== A0A287VLQ6 – Coatomer subunit beta', Hordeum vulgare ==

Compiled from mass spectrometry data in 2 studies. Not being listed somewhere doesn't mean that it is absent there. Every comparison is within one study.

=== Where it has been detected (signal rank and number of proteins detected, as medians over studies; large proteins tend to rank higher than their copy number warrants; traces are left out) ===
root tip: no. 1100 of 3900 (1 study)
root: no. 830 of 1900 (1 study)
shoot: no. 1100 of 1800 (1 study)

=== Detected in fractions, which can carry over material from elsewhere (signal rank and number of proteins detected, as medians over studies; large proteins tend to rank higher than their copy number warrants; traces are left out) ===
root tip, chromosomes: no. 410 of 3400 (1 study)
root tip, chromosome-depleted fraction: no. 550 of 4200 (1 study)